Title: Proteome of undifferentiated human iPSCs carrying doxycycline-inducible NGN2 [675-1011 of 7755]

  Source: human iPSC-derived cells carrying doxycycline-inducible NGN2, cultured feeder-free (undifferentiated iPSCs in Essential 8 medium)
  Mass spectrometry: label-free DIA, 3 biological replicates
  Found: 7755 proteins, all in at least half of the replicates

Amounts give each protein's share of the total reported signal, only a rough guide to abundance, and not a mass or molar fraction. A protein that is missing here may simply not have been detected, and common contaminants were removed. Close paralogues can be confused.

SLC25A11: 0.027%; GNAS: 0.027%; CALD1: 0.027%; COX5B: 0.027%; NUTF2: 0.027%; NUP107: 0.027%; NME4: 0.027%; TPR: 0.027%; CYP51A1: 0.027%; SNRNP200: 0.027%; GTPBP4: 0.027%; GNL3: 0.027%; SUCLA2: 0.027%; PSMB1: 0.027%; EPHX1: 0.027%; MYG1: 0.027%; UBA2: 0.027%; SARS1: 0.027%; NIPSNAP1: 0.027%; NUP155: 0.027%; EIF2S3: 0.027%; HDLBP: 0.027%; ALDH9A1: 0.027%.
PSMD7: 0.027%; AKAP12: 0.027%; UBE2I: 0.027%; TOMM20: 0.026%; TPM4: 0.026%; MRPS34: 0.026%; U2SURP: 0.026%; PGRMC2: 0.026%; SEC11A: 0.026%; ECPAS: 0.026%; PNN: 0.026%; PTBP2: 0.026%; EEF1E1: 0.026%; CYB5R3: 0.026%; CORO1B: 0.026%; BTF3L4: 0.026%; PNP: 0.026%; RCN1: 0.026%; APOE: 0.026%; CKAP4: 0.026%; PSMA2: 0.026%; RTRAF: 0.026%; NDUFA8: 0.026%.
DDX19A: 0.026%; CTTN: 0.026%; RPSA: 0.026%; TTLL12: 0.026%; HNRNPUL1: 0.025%; NUP93: 0.025%; PODXL: 0.025%; ACTR1B: 0.025%; GRSF1: 0.025%; ACTR3: 0.025%; IDE: 0.025%; SKP1: 0.025%; TOMM70: 0.025%; TMED9: 0.025%; AK2: 0.025%; ERP44: 0.025%; CDK1: 0.025%; HMGA2: 0.025%; IGF2BP2: 0.025%; EIF3L: 0.025%; NSDHL: 0.025%; CIRBP: 0.025%; GFM1: 0.025%.
TXNDC17: 0.025%; SLC3A2: 0.025%; PSMB3: 0.025%; EIF3H: 0.025%; ARCN1: 0.024%; PRPF40A: 0.024%; COPB1: 0.024%; RBM39: 0.024%; ARHGAP1: 0.024%; ANP32E: 0.024%; EPB41L2: 0.024%; ZYX: 0.024%; DNAJA2: 0.024%; MAP1B: 0.024%; ACTL6A: 0.024%; TXNDC12: 0.024%; EIF5B: 0.024%; NOMO3/NOMO2: 0.024%; PPP1R14B: 0.024%; SAE1: 0.024%; EIF3J: 0.024%; DLD: 0.024%; NLN: 0.024%.
CPSF7: 0.024%; EML4: 0.024%; GLRX3: 0.024%; GATD3: 0.023%; POU5F1: 0.023%; PTMS: 0.023%; CPSF6: 0.023%; ALDH7A1: 0.023%; TCERG1: 0.023%; RNPS1: 0.023%; PSMD6: 0.023%; GLG1: 0.023%; STT3B: 0.023%; GPS1: 0.023%; SLC25A4: 0.023%; PDCD6IP: 0.023%; TMEM33: 0.023%; USP14: 0.023%; ARID3B: 0.023%; PSME1: 0.023%; RFC4: 0.023%; NAMPT: 0.023%; STRAP: 0.023%.
PDLIM1: 0.023%; RPF2: 0.023%; NUP50: 0.023%; WDR18: 0.023%; BAG6: 0.023%; HSPBP1: 0.023%; MRPS23: 0.023%; ENAH: 0.023%; RPS24: 0.023%; PDCD5: 0.022%; PPAT: 0.022%; MOV10: 0.022%; CHCHD3: 0.022%; TMA7: 0.022%; SACM1L: 0.022%; DDX46: 0.022%; USP7: 0.022%; CBX1: 0.022%; NDUFS3: 0.022%; BCAP31: 0.022%; FARSA: 0.022%; LSM8: 0.022%; DNAJC7: 0.022%.
RRP9: 0.022%; IQGAP1: 0.022%; DKC1: 0.022%; GRPEL1: 0.022%; USP5: 0.022%; CDC37: 0.022%; MT-CO2: 0.022%; TSN: 0.022%; CAPN1: 0.022%; NPM3: 0.022%; BRIX1: 0.022%; GPX1: 0.022%; OCIAD1: 0.022%; AFG3L2: 0.022%; FDPS: 0.022%; CIAPIN1: 0.022%; DNAJA1: 0.022%; AP1G1: 0.022%; TCOF1: 0.022%; DPM1: 0.022%; SDHA: 0.022%; BOP1: 0.022%; TIA1: 0.022%.
ATP5ME: 0.022%; ATP5F1D: 0.022%; BZW2: 0.022%; HK2: 0.022%; CLIC4: 0.021%; HMGB1: 0.021%; CDC42: 0.021%; TMEM97: 0.021%; LUC7L: 0.021%; BTF3: 0.021%; TECR: 0.021%; GSTO1: 0.021%; TUBA1C: 0.021%; HACL1: 0.021%; PELP1: 0.021%; MLEC: 0.021%; HSD17B10: 0.021%; AP2A1: 0.021%; UQCRH: 0.021%; LSM2: 0.021%; EIF2S2: 0.021%; NPEPPS: 0.021%; MDN1: 0.021%.
NDUFS8: 0.021%; HEATR1: 0.021%; SPCS2: 0.021%; SUGT1: 0.021%; RALBP1: 0.021%; KPNA6: 0.021%; TCEA1: 0.021%; DRG1: 0.021%; FEN1: 0.021%; NUP205: 0.021%; PBDC1: 0.02%; MRPL12: 0.02%; ACSL4: 0.02%; IGF2R: 0.02%; HCFC1: 0.02%; CNPY2: 0.02%; UBTF: 0.02%; NUP160: 0.02%; CEBPZ: 0.02%; ESYT1: 0.02%; SLC25A5: 0.02%; HARS1: 0.02%; DARS2: 0.02%.
CNOT3: 0.02%; DNM1L: 0.02%; IGF2BP3: 0.02%; RBM4B: 0.02%; KPNA4: 0.02%; CTNNB1: 0.02%; XRN2: 0.02%; MGST1: 0.02%; NDUFV1: 0.02%; NUDT21: 0.02%; ATP6V1A: 0.02%; GLOD4: 0.02%; TRIM71: 0.02%; SEPTIN11: 0.02%; PPM1G: 0.02%; TIMM50: 0.02%; ARPC1A: 0.02%; PSMC6: 0.02%; COTL1: 0.02%; IDH2: 0.02%; GARS1: 0.02%; SMC1A: 0.02%; WDR43: 0.02%.
SRI: 0.02%; TMSB4X: 0.02%; IRF2BPL: 0.02%; H1-10: 0.02%; PDCD11: 0.02%; AIMP2: 0.02%; G3BP2: 0.02%; ECH1: 0.019%; CSNK2B: 0.019%; SNRPC: 0.019%; CELF1: 0.019%; UBE2M: 0.019%; TFRC: 0.019%; WDR77: 0.019%; PUF60: 0.019%; DDX42: 0.019%; AIFM1: 0.019%; CBX5: 0.019%; LRRC47: 0.019%; MSH2: 0.019%; RBP1: 0.019%; COPG2: 0.019%; PALS2: 0.019%.
RRP1B: 0.019%; CKMT1A: 0.019%; DBI: 0.019%; EIF1AY: 0.019%; RPA1: 0.019%; PRPF6: 0.019%; DDX39A: 0.019%; CTNNBL1: 0.019%; COX6B1: 0.019%; NDUFB11: 0.019%; DDX50: 0.019%; SUB1: 0.019%; TUBA4A: 0.019%; UPF1: 0.019%; ALDH3A2: 0.019%; WDR3: 0.019%; NDUFS1: 0.019%; SELENOH: 0.019%; ATXN2L: 0.019%; LAMP2: 0.019%; HACD3: 0.019%; LBR: 0.019%; EXOSC2: 0.019%.
ALPL: 0.019%; RBM25: 0.019%; KIF2C: 0.018%; CTPS1: 0.018%; TP53BP1: 0.018%; EPCAM: 0.018%; SRPK1: 0.018%; MRPL17: 0.018%; ASNS: 0.018%; UQCR10: 0.018%; CMAS: 0.018%; CNOT1: 0.018%; RCN2: 0.018%; OCIAD2: 0.018%; DNAJB6: 0.018%; SRP72: 0.018%; RBBP7: 0.018%; PAIP1: 0.018%; RFC2: 0.018%; ACTR2: 0.018%; KLC4: 0.018%; NSA2: 0.018%; ADSS2: 0.018%.
LIN7C: 0.018%; OTUB1: 0.018%; PCM1: 0.018%; RRAS2: 0.018%; SPTLC1: 0.018%; PSMB7: 0.018%; DHX57: 0.018%; MTDH: 0.018%; AP2M1: 0.018%; PPP2R2A: 0.018%; GIGYF2: 0.018%; AKR1A1: 0.018%; PGLS: 0.018%; SOD1: 0.018%; MYL6B: 0.018%; CAPNS1: 0.018%; YBX3: 0.018%; ISYNA1: 0.018%; USP10: 0.018%; THYN1: 0.018%; JUP: 0.018%; GALNT7: 0.018%; SMARCA4: 0.018%.
CTBP1: 0.018%; LYPLA1: 0.018%; SNW1: 0.018%; EXOSC8: 0.017%; MAPK1: 0.017%; ETFB: 0.017%; TBCB: 0.017%; CASP3: 0.017%; DYNC1LI1: 0.017%; HADHA: 0.017%; RHEB: 0.017%; NUP98: 0.017%; RBM12: 0.017%; NDUFB1: 0.017%; RPS26: 0.017%.